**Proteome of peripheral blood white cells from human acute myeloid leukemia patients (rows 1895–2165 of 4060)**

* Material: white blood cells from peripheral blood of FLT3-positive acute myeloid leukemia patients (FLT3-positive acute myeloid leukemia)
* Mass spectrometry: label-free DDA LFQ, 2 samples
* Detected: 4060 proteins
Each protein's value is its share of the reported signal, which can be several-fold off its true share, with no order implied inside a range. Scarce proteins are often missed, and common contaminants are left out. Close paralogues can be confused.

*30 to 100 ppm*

| Gene | Description |
| --- | --- |
| ACOT7 | Cytosolic acyl coenzyme A thioester hydrolase |
| ACSL3 | Fatty acid CoA ligase Acsl3 |
| ACSL4 | Long-chain-fatty-acid--CoA ligase 4 |
| ADRM1 | Proteasomal ubiquitin receptor ADRM1 |
| AGPAT5 | 1-acyl-sn-glycerol-3-phosphate acyltransferase epsilon |
| ALG5 | Dolichyl-phosphate beta-glucosyltransferase |
| AP1G1 | AP-1 complex subunit gamma-1 |
| AP1G2 | AP-1 complex subunit gamma-like 2 |
| AP2M1 | AP-2 complex subunit mu |
| APIP | Methylthioribulose-1-phosphate dehydratase |
| APOBEC3C | DNA dC->dU-editing enzyme APOBEC-3C |
| APOBR | Apolipoprotein B receptor |
| ARFGEF1 | Brefeldin A-inhibited guanine nucleotide-exchange protein 1 |
| ARPC5L | Actin-related protein 2/3 complex subunit 5-like protein |
| ATM | Serine-protein kinase ATM |
| BCCIP | BRCA2 and CDKN1A-interacting protein |
| BCKDHB | 2-oxoisovalerate dehydrogenase subunit beta, mitochondrial |
| BCL2L13 | Bcl-2-like protein 13 |
| BCR | Breakpoint cluster region protein |
| C9orf78 | Splicing factor C9orf78 |
| CARS1 | Cysteine--tRNA ligase, cytoplasmic |
| CARS2 | Probable cysteine--tRNA ligase, mitochondrial |
| CCDC12 | Coiled-coil domain-containing protein 12 |
| CCDC6 | Coiled-coil domain-containing protein 6 |
| CCS | Copper chaperone for superoxide dismutase |
| CEBPZ | CCAAT/enhancer-binding protein zeta |
| CELF1 | CUGBP Elav-like family member 1 |
| CGGBP1 | CGG triplet repeat-binding protein 1 |
| CLASP1 | CLIP-associating protein 1 |
| CLPP | ATP-dependent Clp protease proteolytic subunit, mitochondrial |
| CNOT9 | CCR4-NOT transcription complex subunit 9 |
| CPSF2 | Cleavage and polyadenylation specificity factor subunit 2 |
| CREB1 | Cyclic AMP-responsive element-binding protein 1 |
| CRNKL1 | Crooked neck-like protein 1 |
| CTCF | Transcriptional repressor CTCF |
| CTPS2 | CTP synthase 2 |
| CUL5 | Cullin-5 |
| CUTA | Protein CutA |
| DAD1 | Dolichyl-diphosphooligosaccharide--protein glycosyltransferase subunit DAD1 |
| DCUN1D1 | DCN1-like protein 1 |
| DDI2 | Protein DDI1 homolog 2 |
| DNAJC10 | DnaJ homolog subfamily C member 10 |
| DNTTIP2 | Deoxynucleotidyltransferase terminal-interacting protein 2 |
| DRG1 | Developmentally-regulated GTP-binding protein 1 |
| DYNLRB1/DYNLRB2 | Dynein light chain roadblock-type 1 |
| ECI2 | Enoyl-CoA delta isomerase 2 |
| EIF2B3 | Translation initiation factor eIF2B subunit gamma |
| ELAC2 | Zinc phosphodiesterase ELAC protein 2 |
| EMC1 | ER membrane protein complex subunit 1 |
| EMD | Emerin |
| EXOSC1 | Exosome complex component CSL4 |
| EXOSC9 | Exosome complex component RRP45 |
| F11R | Junctional adhesion molecule A |
| FBXO22 | F-box only protein 22 |
| FKBP15 | FK506-binding protein 15 |
| FXN | Frataxin, mitochondrial |
| GATAD2A | Transcriptional repressor p66-alpha |
| GCLC | Glutamate--cysteine ligase catalytic subunit |
| GLRX3 | Glutaredoxin-3 |
| GMFB | Glia maturation factor beta |
| GNAI3 | Guanine nucleotide-binding protein G(i) subunit alpha-3 |
| GNAS | Guanine nucleotide-binding protein G(s) subunit alpha isoforms short |
| GOLGB1 | Golgin subfamily B member 1 |
| GRIPAP1 | GRIP1-associated protein 1 |
| GRN | Granulins |
| GTF3C2 | General transcription factor 3C polypeptide 2 |
| GTF3C5 | General transcription factor 3C polypeptide 5 |
| HAGH | Hydroxyacylglutathione hydrolase, mitochondrial |
| HSH2D | Hematopoietic SH2 domain-containing protein |
| HZGJ | Dynein axonemal assembly factor 10 |
| INTS13 | Integrator complex subunit 13 |
| INTS3 | Integrator complex subunit 3 |
| KAT7 | Histone acetyltransferase KAT7 |
| KPNA3 | Importin subunit alpha-4 |
| KPNA6 | Importin subunit alpha-7 |
| KYAT3 | Kynurenine--oxoglutarate transaminase 3 |
| LARP7 | La-related protein 7 |
| LRRC40 | Leucine-rich repeat-containing protein 40 |
| MAGT1 | Dolichyl-diphosphooligosaccharide--protein glycosyltransferase subunit MAGT1 |
| METTL26 | Methyltransferase-like 26 |
| MMGT1 | ER membrane protein complex subunit 5 |
| MORC3 | MORC family CW-type zinc finger protein 3 |
| MPHOSPH10 | U3 small nucleolar ribonucleoprotein protein MPP10 |
| MRPL15 | Large ribosomal subunit protein uL15m |
| MRPL37 | Large ribosomal subunit protein mL37 |
| MRPL38 | Large ribosomal subunit protein mL38 |
| MRPL39 | Large ribosomal subunit protein mL39 |
| MSI2 | RNA-binding protein Musashi homolog 2 |
| MYG1 | MYG1 exonuclease |
| MYO1F | Unconventional myosin-If |
| NBEAL2 | Neurobeachin-like protein 2 |
| NDRG3 | Protein NDRG3 |
| NDUFA11 | NADH dehydrogenase [ubiquinone] 1 alpha subcomplex subunit 11 |
| NDUFA2 | NADH dehydrogenase [ubiquinone] 1 alpha subcomplex subunit 2 |
| NDUFAF2 | NADH dehydrogenase [ubiquinone] 1 alpha subcomplex assembly factor 2 |
| NDUFB5 | NADH dehydrogenase [ubiquinone] 1 beta subcomplex subunit 5, mitochondrial |
| NDUFS8 | NADH dehydrogenase [ubiquinone] iron-sulfur protein 8, mitochondrial |
| NF1 | Neurofibromin |
| NIPBL | Nipped-B-like protein |
| NLN | Neurolysin, mitochondrial |
| NME3 | Nucleoside diphosphate kinase 3 |
| NMT1 | Glycylpeptide N-tetradecanoyltransferase 1 |
| NT5C2 | Cytosolic purine 5'-nucleotidase |
| NUBP1 | Cytosolic Fe-S cluster assembly factor NUBP1 |
| NUDT4/NUDT11/NUDT10 | Diphosphoinositol polyphosphate phosphohydrolase 2 |
| OGFR | Opioid growth factor receptor |
| P4HA1 | Prolyl 4-hydroxylase subunit alpha-1 |
| PARVB | Beta-parvin |
| PARVG | Gamma-parvin |
| PCID2 | PCI domain-containing protein 2 |
| PCIF1 | mRNA (2'-O-methyladenosine-N(6)-)-methyltransferase |
| PCYOX1L | Prenylcysteine oxidase 1-like |
| PDLIM2 | PDZ and LIM domain protein 2 |
| PDP1 | [Pyruvate dehydrogenase [acetyl-transferring]]-phosphatase 1, mitochondrial |
| PDPR | Pyruvate dehydrogenase phosphatase regulatory subunit, mitochondrial |
| PECAM1 | Platelet endothelial cell adhesion molecule |
| PGRMC2 | Membrane-associated progesterone receptor component 2 |
| PIGS | GPI-anchor transamidase component PIGS |
| PLOD3 | Multifunctional procollagen lysine hydroxylase and glycosyltransferase LH3 |
| PNPLA6 | Patatin-like phospholipase domain-containing protein 6 |
| POGLUT1 | Protein O-glucosyltransferase 1 |
| POGZ | Pogo transposable element with ZNF domain |
| POLDIP2 | Polymerase delta-interacting protein 2 |
| POLE3 | DNA polymerase epsilon subunit 3 |
| POLR1F | DNA-directed RNA polymerase I subunit RPA43 |
| POLR1G | DNA-directed RNA polymerase I subunit RPA34 |
| POLR2L | DNA-directed RNA polymerases I, II, and III subunit RPABC5 |
| PPOX | Protoporphyrinogen oxidase |
| PPP6R3 | Serine/threonine-protein phosphatase 6 regulatory subunit 3 |
| PQBP1 | Polyglutamine-binding protein 1 |
| PRCC | Proline-rich protein PRCC |
| PREB | Guanine nucleotide-exchange factor SEC12 |
| PREX1 | Phosphatidylinositol 3,4,5-trisphosphate-dependent Rac exchanger 1 protein |
| PSMB9 | Proteasome subunit beta type-9 |
| PTER | N-acetyltaurine hydrolase |
| PTGES2 | Prostaglandin E synthase 2 |
| PTGR1 | Prostaglandin reductase 1 |
| PTMA | Prothymosin alpha |
| PTPN7 | Tyrosine-protein phosphatase non-receptor type 7 |
| PTRH2 | Peptidyl-tRNA hydrolase 2, mitochondrial |
| PUS1 | Pseudouridylate synthase 1 homolog |
| RAB10 | Ras-related protein Rab-10 |
| RAB11FIP1 | Rab11 family-interacting protein 1 |
| RAB18 | Ras-related protein Rab-18 |
| RAB1B/RAB1C | Ras-related protein Rab-1B |
| RAB21 | Ras-related protein Rab-21 |
| RAB3GAP1 | Rab3 GTPase-activating protein catalytic subunit |
| RAB44 | Ras-related protein Rab-44 |
| RASGRP2 | RAS guanyl-releasing protein 2 |
| RBBP5 | Retinoblastoma-binding protein 5 |
| RBM15 | RNA-binding protein 15 |
| RBM27 | RNA-binding protein 27 |
| RCN2 | Reticulocalbin-2 |
| RELA | RELA protein |
| REXO2 | Oligoribonuclease, mitochondrial |
| RFC2 | Replication factor C subunit 2 |
| RFTN1 | Raftlin |
| RHOT2 | Mitochondrial Rho GTPase 2 |
| RMDN1 | Regulator of microtubule dynamics protein 1 |
| RNF20 | E3 ubiquitin-protein ligase BRE1A |
| RPL7L1 | Ribosomal protein uL30-like |
| RPS6KA1 | Ribosomal protein S6 kinase alpha-1 |
| RTF1 | RNA polymerase-associated protein RTF1 homolog |
| SCAF11 | Protein SCAF11 |
| SDF2L1 | Stromal cell-derived factor 2-like protein 1 |
| SEC23B | Protein transport protein Sec23B |
| SH3KBP1 | SH3 domain-containing kinase-binding protein 1 |
| SKIC3 | Superkiller complex protein 3 |
| SLC25A12 | Electrogenic aspartate/glutamate antiporter SLC25A12, mitochondrial |
| SLC3A2 | Amino acid transporter heavy chain SLC3A2 |
| SLK | STE20-like serine/threonine-protein kinase |
| SMPD4 | Sphingomyelin phosphodiesterase 4 |
| SNAP29 | Synaptosomal-associated protein 29 |
| SNRPG/SNRPGP15 | Small nuclear ribonucleoprotein G |
| SNX12 | Sorting nexin-12 |
| SOD2 | Superoxide dismutase [Mn], mitochondrial |
| SORL1 | Sortilin-related receptor |
| SPCS3 | Signal peptidase complex subunit 3 |
| SPN | Leukosialin |
| SREK1 | Splicing regulatory glutamine/lysine-rich protein 1 |
| SSR1 | Translocon-associated protein subunit alpha |
| STXBP3 | Syntaxin-binding protein 3 |
| SULT1A4/SULT1A3 | Sulfotransferase 1A4 |
| SWAP70 | Switch-associated protein 70 |
| TCF12 | Transcription factor 12 |
| TERF2IP | Telomeric repeat-binding factor 2-interacting protein 1 |
| TEX10 | Testis-expressed protein 10 |
| TMEM263 | Transmembrane protein 263 |
| TMLHE | Trimethyllysine dioxygenase, mitochondrial |
| TNFAIP8L2 | Tumor necrosis factor alpha-induced protein 8-like protein 2 |
| TOLLIP | Toll-interacting protein |
| TOMM20 | Mitochondrial import receptor subunit TOM20 homolog |
| TOP1MT | DNA topoisomerase I, mitochondrial |
| TP53I3 | Quinone oxidoreductase PIG3 |
| TP53RK | EKC/KEOPS complex subunit TP53RK |
| TRIM16/TRIM16L | Tripartite motif-containing protein 16 |
| TRIM22 | E3 ubiquitin-protein ligase TRIM22 |
| TRIR | Telomerase RNA component interacting RNase |
| TSFM | Elongation factor Ts, mitochondrial |
| TSSC1 | Protein TSSC1 |
| TTC1 | Tetratricopeptide repeat protein 1 |
| TUBG2/TUBG1 | Tubulin gamma-2 chain |
| UBE2L6 | Ubiquitin/ISG15-conjugating enzyme E2 L6 |
| UBXN1 | UBX domain-containing protein 1 |
| UFD1 | Ubiquitin recognition factor in ER-associated degradation protein 1 |
| UIMC1 | BRCA1-A complex subunit RAP80 |
| UQCR10 | Cytochrome b-c1 complex subunit 9 |
| VAMP7 | Vesicle-associated membrane protein 7 |
| VAPB | Vesicle-associated membrane protein-associated protein B/C |
| VPS26B | Vacuolar protein sorting-associated protein 26B |
| VRK1 | Serine/threonine-protein kinase VRK1 |
| WDFY1 | WD repeat and FYVE domain-containing protein 1 |
| WDFY4 | WD repeat- and FYVE domain-containing protein 4 |
| WTAP | Pre-mRNA-splicing regulator WTAP |
| XPC | DNA repair protein complementing XP-C cells |
| ZNF787 | Zinc finger protein 787 |

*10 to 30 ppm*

| Gene | Protein |
| --- | --- |
| AGK | Acylglycerol kinase, mitochondrial |
| ALDH4A1 | Delta-1-pyrroline-5-carboxylate dehydrogenase, mitochondrial |
| ANKFY1 | Rabankyrin-5 |
| C11orf68 | UPF0696 protein C11orf68 |
| CLU | Clusterin |
| CLYBL | Citramalyl-CoA lyase, mitochondrial |
| COX7C | Cytochrome c oxidase subunit 7C, mitochondrial |
| CTNND1 | Catenin delta-1 |
| DDX41 | Probable ATP-dependent RNA helicase DDX41 |
| EMC7 | Endoplasmic reticulum membrane protein complex subunit 7 |
| FOXP1 | Forkhead box protein P1 |
| GSDMD | Gasdermin-D |
| GTF3C4 | General transcription factor 3C polypeptide 4 |
| HIKESHI | Protein Hikeshi |
| HLA-DPB1 | HLA class II histocompatibility antigen, DP beta 1 chain |
| IAH1 | Isoamyl acetate-hydrolyzing esterase 1 homolog |
| INTS5 | Integrator complex subunit 5 |
| KLC1 | Kinesin light chain 1 |
| LAGE3 | EKC/KEOPS complex subunit LAGE3 |
| LSM1 | U6 snRNA-associated Sm-like protein LSm1 |
| LZIC | Protein LZIC |
| MACROD1 | ADP-ribose glycohydrolase MACROD1 |
| MCMBP | Mini-chromosome maintenance complex-binding protein |
| MFN2 | Mitofusin-2 |
| MRPL11 | Large ribosomal subunit protein uL11m |
| MRPL4 | Large ribosomal subunit protein uL4m |
| MRPS22 | Small ribosomal subunit protein mS22 |
| NDUFA6 | NADH dehydrogenase [ubiquinone] 1 alpha subcomplex subunit 6 |
| NELFB | Negative elongation factor B |
| NPLOC4 | Nuclear protein localization protein 4 homolog |
| NRM | Nurim |
| NUP54 | Nucleoporin p54 |
| PELO | Protein pelota homolog |
| PFDN6 | Prefoldin subunit 6 |
| POLR2G | DNA-directed RNA polymerase II subunit RPB7 |
| PUM3 | Pumilio homolog 3 |
| QTRT2 | Queuine tRNA-ribosyltransferase accessory subunit 2 |
| RAD23A | UV excision repair protein RAD23 homolog A |
| RALB | Ras-related protein Ral-B |
| RAP1A | Ras-related protein Rap-1A |
| RNASE6 | Ribonuclease K6 |
| RPS23 | Small ribosomal subunit protein uS12 |
| RRS1 | Ribosome biogenesis regulatory protein homolog |
| SIPA1 | Signal-induced proliferation-associated protein 1 |
| SKAP2 | Src kinase-associated phosphoprotein 2 |
| SMNDC1 | Survival of motor neuron-related-splicing factor 30 |
| SPTLC2 | Serine palmitoyltransferase 2 |
| STOM | Stomatin |
| STX4 | Syntaxin-4 |
| SUGP2 | SURP and G-patch domain-containing protein 2 |
| TMCO1 | Calcium load-activated calcium channel |
| TMX2 | Thioredoxin-related transmembrane protein 2 |
| TTC38 | Tetratricopeptide repeat protein 38 |
| TYMP | Thymidine phosphorylase |
| WDR3 | WD repeat-containing protein 3 |